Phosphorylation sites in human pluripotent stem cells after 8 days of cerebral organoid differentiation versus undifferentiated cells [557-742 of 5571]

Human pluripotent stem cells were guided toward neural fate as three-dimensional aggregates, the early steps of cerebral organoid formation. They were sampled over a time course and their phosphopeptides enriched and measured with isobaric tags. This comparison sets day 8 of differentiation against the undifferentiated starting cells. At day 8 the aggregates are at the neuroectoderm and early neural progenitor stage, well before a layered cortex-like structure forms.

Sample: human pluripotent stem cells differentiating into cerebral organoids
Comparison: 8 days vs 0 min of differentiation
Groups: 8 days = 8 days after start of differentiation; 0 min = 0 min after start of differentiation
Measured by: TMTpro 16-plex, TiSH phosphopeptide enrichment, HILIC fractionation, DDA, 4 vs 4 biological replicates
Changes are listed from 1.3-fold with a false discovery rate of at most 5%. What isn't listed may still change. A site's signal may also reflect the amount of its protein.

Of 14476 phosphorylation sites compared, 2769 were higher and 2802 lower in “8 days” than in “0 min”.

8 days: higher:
SOX5 S439 [P35711]: 3.5-fold; STIM2 S626 [Q9P246]: 3.5-fold; CEP128 S1008 [Q6ZU80]: 3.5-fold; SP8 S426 [A0A087X0Q6]: 3.5-fold; TMPO T74 [P42166]: 3.5-fold; TANC2 S1476 [Q9HCD6]: 3.5-fold; TMCC3 S242 [Q9ULS5]: 3.5-fold; ZKSCAN1 S13 [P17029]: 3.5-fold; HMBOX1 S170 [Q6NT76]: 3.5-fold; FAM110B S301 [Q8TC76]: 3.5-fold; CCNY S66 [Q8ND76]: 3.5-fold; MAP2 T1616 [P11137]: 3.5-fold; EIF4G1 S704 [Q04637]: 3.5-fold; PITX3 S39 [O75364]: 3.5-fold; MAP1B S1208 [P46821]: 3.4-fold; FAM171A1 S855 [Q5VUB5]: 3.4-fold; SOX5 S21 [P35711]: 3.4-fold; VASH1 S331 [Q7L8A9]: 3.4-fold; EPHB2 S776 [P29323]: 3.4-fold; SH3GL1 S288 [Q99961]: 3.4-fold.
EPB41L1 S870 [Q9H4G0]: 3.4-fold; HECW2 S1042 [Q9P2P5]: 3.4-fold; CHD7 S2229 [Q9P2D1]: 3.4-fold; SUN2 T107 [Q9UH99]: 3.4-fold; MAP1B S1247 [P46821]: 3.4-fold; MAP1B S1793 [P46821]: 3.4-fold; FGF13 T222 [Q92913]: 3.4-fold; MAP1B S1785 [P46821]: 3.4-fold; DLG5 S1666 [Q8TDM6]: 3.4-fold; LARP7 S265 [Q4G0J3]: 3.4-fold; SPECC1L S171 [Q69YQ0]: 3.4-fold; FAM110B S95 [Q8TC76]: 3.3-fold; CDK16 S119 [Q00536]: 3.3-fold; DIP2C S70 [E7EPU2]: 3.3-fold; FAM110B S173 [Q8TC76]: 3.3-fold; MAP1B S937 [P46821]: 3.3-fold; KIAA1217 S169 [Q5T5P2]: 3.3-fold; CBARP S588 [Q8N350]: 3.3-fold; RHBDF1 S390 [Q96CC6]: 3.3-fold; CFL2 S3 [Q9Y281]: 3.3-fold.
USP47 S918 [Q96K76]: 3.3-fold; ARPP19 T94 [P56211]: 3.3-fold; MAP2 T1631 [P11137]: 3.3-fold; RTN1 T300 [Q16799]: 3.3-fold; ARVCF S916 [O00192]: 3.3-fold; CDKN1B S10 [P46527]: 3.3-fold; PRRT2 S238 [Q7Z6L0]: 3.3-fold; SYNE2 S4108 [Q8WXH0]: 3.3-fold; BARHL2 S224 [Q9NY43]: 3.3-fold; MAP1B S1256 [P46821]: 3.3-fold; BCL2L13 S426 [Q9BXK5]: 3.3-fold; DCLK1 S307 [O15075]: 3.3-fold; FLNC S2233 [Q14315]: 3.3-fold; NRG1 S229 [F6RJN6]: 3.3-fold; EPB41L1 S510 [Q9H4G0]: 3.3-fold; RILPL1 T345 [Q5EBL4]: 3.2-fold; KIF1B S1057 [O60333]: 3.2-fold; RAX S112 [Q9Y2V3]: 3.2-fold; VIM S5 [P08670]: 3.2-fold; TMCC3 T244 [Q9ULS5]: 3.2-fold.
BNIP3 T111 [F6RP06]: 3.2-fold; CLGN S554 [O14967]: 3.2-fold; RAI1 S1374 [Q7Z5J4]: 3.2-fold; XKR7 T558 [Q5GH72]: 3.2-fold; CLASP1 S559 [Q7Z460]: 3.2-fold; RAPH1 S1183 [Q70E73]: 3.2-fold; ZNF516 S852 [Q92618]: 3.2-fold; MARK3 S411 [P27448]: 3.2-fold; ZNF516 T930 [Q92618]: 3.2-fold; SVIL S245 [O95425]: 3.2-fold; FYTTD1 S16 [Q96QD9]: 3.2-fold; PKM S249 [P14618]: 3.2-fold; ENAH T502 [Q8N8S7]: 3.2-fold; SOX3 S380 [P41225]: 3.1-fold; TMSB15B S2 [P0CG35]: 3.1-fold; KHDRBS1 S24 [Q07666]: 3.1-fold; MARK1 S414 [Q9P0L2]: 3.1-fold; PAK2 S20 [Q13177]: 3.1-fold; DOCK3 S1768 [Q8IZD9]: 3.1-fold; MAP4K4 S900 [O95819]: 3.1-fold.
H1-10 S2 [Q92522]: 3.1-fold; CTNND2 S474 [Q9UQB3]: 3.1-fold; YAP1 S164 [P46937]: 3.1-fold; MSN S384 [P26038]: 3.1-fold; PROX1 S511 [Q92786]: 3.1-fold; EPB41 S560 [P11171]: 3.1-fold; HTATSF1 S387 [O43719]: 3.1-fold; CDK16 S138 [Q00536]: 3.1-fold; SEMA6B T848 [Q9H3T3]: 3.1-fold; AUTS2 S319 [Q8WXX7]: 3.1-fold; ENSA S108 [O43768]: 3.1-fold; PRRT4 S766 [C9JH25]: 3.1-fold; GAB2 T391 [Q9UQC2]: 3.1-fold.

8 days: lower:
MIS18BP1 T147 [Q6P0N0]: 2.5-fold; RSL1D1 S427 [O76021]: 2.5-fold; RPL18 T158 [Q07020]: 2.5-fold; F11R S287 [Q9Y624]: 2.5-fold; AHDC1 Y382 [Q5TGY3]: 2.5-fold; LAD1 S356 [O00515]: 2.5-fold; C6orf132 T681 [Q5T0Z8]: 2.5-fold; ILF3 S384 [Q12906]: 2.5-fold; MEPCE S254 [Q7L2J0]: 2.5-fold; HELLS S503 [Q9NRZ9]: 2.5-fold; PRICKLE1 S379 [Q96MT3]: 2.5-fold; MELK S529 [Q14680]: 2.5-fold; PDLIM1 T128 [O00151]: 2.5-fold; LIMA1 S374 [Q9UHB6]: 2.5-fold; MIS18BP1 T149 [Q6P0N0]: 2.5-fold; BEND3 S68 [Q5T5X7]: 2.5-fold; ATP5IF1 S63 [Q9UII2]: 2.5-fold.
TJP2 S174 [Q9UDY2]: 2.5-fold; NOL10 S607 [Q9BSC4]: 2.5-fold; TJP2 S461 [Q9UDY2]: 2.5-fold; NAV2 S1296 [A0A0A0MTL4]: 2.5-fold; CCDC6 S52 [Q16204]: 2.5-fold; RRBP1 S583 [Q9P2E9]: 2.5-fold; SLC38A10 S997 [Q9HBR0]: 2.4-fold; LSG1 S340 [Q9H089]: 2.4-fold; EPHA4 S887 [P54764]: 2.4-fold; PLEKHA7 S1022 [Q6IQ23]: 2.4-fold; TRA2A S38 [Q13595]: 2.4-fold; ARHGEF16 S191 [Q5VV41]: 2.4-fold; TC2N S168 [Q8N9U0]: 2.4-fold; SQSTM1 T269 [Q13501]: 2.4-fold; NUFIP2 T87 [Q7Z417]: 2.4-fold; RIF1 S2195 [Q5UIP0]: 2.4-fold; ORC1 S311 [Q13415]: 2.4-fold.
ZNF622 S143 [Q969S3]: 2.4-fold; PHIP S1457 [Q8WWQ0]: 2.4-fold; TJP2 T445 [Q9UDY2]: 2.4-fold; GON4L S2053 [Q3T8J9]: 2.4-fold; CNKSR2 S467 [Q8WXI2]: 2.4-fold; RSRP1 S274 [Q9BUV0]: 2.4-fold; LIMCH1 S169 [Q9UPQ0]: 2.4-fold; PPP1R1B S102 [Q9UD71]: 2.4-fold; WDR43 S431 [Q15061]: 2.4-fold; ZGRF1 S877 [Q86YA3]: 2.4-fold; SRRM2 S746 [Q9UQ35]: 2.4-fold; BSG S367 [P35613]: 2.4-fold; RBBP8NL S196 [Q8NC74]: 2.4-fold; VASP T284 [P50552]: 2.4-fold; AKAP1 S429 [Q92667]: 2.4-fold; WASHC2A S529 [Q641Q2]: 2.4-fold; NHSL2 S342 [Q5HYW2]: 2.4-fold.
TARS1 S8 [P26639]: 2.4-fold; TMBIM1 S83 [Q969X1]: 2.4-fold; RRBP1 S573 [Q9P2E9]: 2.4-fold; MYCN S62 [P04198]: 2.4-fold; UNG S12 [P13051]: 2.4-fold; RRBP1 S615 [Q9P2E9]: 2.4-fold; POLR1G T282 [O15446]: 2.4-fold; NYNRIN T635 [Q9P2P1]: 2.4-fold; SEMA6A S994 [Q9H2E6]: 2.4-fold; CRYBG1 S140 [Q9Y4K1]: 2.4-fold; RBPMS S14 [Q93062]: 2.4-fold; DTL S656 [Q9NZJ0]: 2.4-fold; ANLN S323 [Q9NQW6]: 2.4-fold; BUB1 S563 [O43683]: 2.4-fold; SLC38A1 S52 [Q9H2H9]: 2.4-fold; PLCL2 S1113 [Q9UPR0]: 2.4-fold; TJP2 S966 [Q9UDY2]: 2.4-fold.
DMXL1 S924 [Q9Y485]: 2.4-fold; IRX1 S432 [P78414]: 2.4-fold; MIS18BP1 T653 [Q6P0N0]: 2.4-fold; KIF20B T560 [Q96Q89]: 2.4-fold; SH3BP4 S877 [Q9P0V3]: 2.4-fold; LMO7 S1129 [Q8WWI1]: 2.4-fold; F11R S284 [Q9Y624]: 2.4-fold; C6orf132 S736 [Q5T0Z8]: 2.4-fold; RRP15 S11 [Q9Y3B9]: 2.4-fold; MAN2A1 S82 [Q16706]: 2.4-fold; PARD3 S840 [Q8TEW0]: 2.4-fold; PPM1J S76 [Q5JR12]: 2.4-fold; CXADR S346 [P78310]: 2.4-fold; CDKL5 S306 [O76039]: 2.4-fold; GTSE1 T485 [Q9NYZ3]: 2.4-fold; PRAG1 T1227 [Q86YV5]: 2.4-fold; CEBPZ S149 [Q03701]: 2.3-fold.
NASP S189 [P49321]: 2.3-fold; PCYT1B S319 [Q9Y5K3]: 2.3-fold; ABCD3 S40 [P28288]: 2.3-fold; MIS18BP1 S634 [Q6P0N0]: 2.3-fold; MYBBP1A S1163 [Q9BQG0]: 2.3-fold; ARMCX2 T265 [Q7L311]: 2.3-fold; STAP2 S289 [Q9UGK3]: 2.3-fold; GTF2F1 T389 [P35269]: 2.3-fold.